== Rattus norvegicus Evl, Ena/VASP-like protein ==

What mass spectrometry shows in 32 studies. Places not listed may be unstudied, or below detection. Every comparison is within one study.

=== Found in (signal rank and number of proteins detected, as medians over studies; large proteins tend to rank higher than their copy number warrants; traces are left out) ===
  thymus — no. 490 of 3800 (1 study)
  spleen — no. 610 of 2600 (1 study)
  visual cortex — no. 760 of 1900 (1 study)
  spinal cord — no. 1700 of 6200 (3 studies, 710 to 3800)
  neurointermediate lobe of pituitary — no. 1900 of 7400 (2 studies, 1500 to 2400)
  INS-1 832/13 cells — no. 1500 of 3200 (1 study)
  testis — no. 1600 of 2800 (1 study)
  cortical neurons — no. 2100 of 4700 (1 study)
  frontal cortex — no. 2300 of 5800 (2 studies, 2100 to 2600)
  lung — no. 2500 of 6400 (2 studies, 1800 to 3200)
  lateral septum — no. 2000 of 3800 (1 study)
  brain — no. 1800 of 3200 (5 studies, 1500 to 3800)
  hippocampus — no. 2400 of 5200 (6 studies, 2000 to 2700)
  medial amygdala — no. 2200 of 4500 (1 study)
  cerebellar white matter — no. 2600 of 4900 (1 study)
  nucleus accumbens — no. 2900 of 5900 (2 studies, 2600 to 3200)
  cerebellum molecular layer — no. 2900 of 5100 (1 study)
  medial prefrontal cortex — no. 2700 of 4500 (1 study)
  cerebral cortex — no. 2600 of 3900 (1 study)
  primitive heart tube — no. 4000 of 7100 (1 study)
  kidney tubules — no. 3900 of 5900 (1 study)
  kidney — no. 4400 of 7600 (2 studies, 3600 to 5300)
  INS-1E cells — no. 5300 of 10000 (1 study)
  glomerulus — no. 4200 of 6200 (1 study)
  heart primordium — no. 4600 of 7200 (1 study)

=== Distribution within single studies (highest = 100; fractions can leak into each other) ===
  spleen 100, brain 21, lung 15, liver 12, down to kidney 5
  fractions of INS-1E cells: cytoplasm 100, whole 31, membranes 5, nucleus 5

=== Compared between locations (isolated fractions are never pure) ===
  cytoplasm vs total lysate [Rattus norvegicus INS-1E cells]: 2.6x higher (n=3)
  membrane fraction vs total lysate [Rattus norvegicus INS-1E cells]: 7x lower (n=3)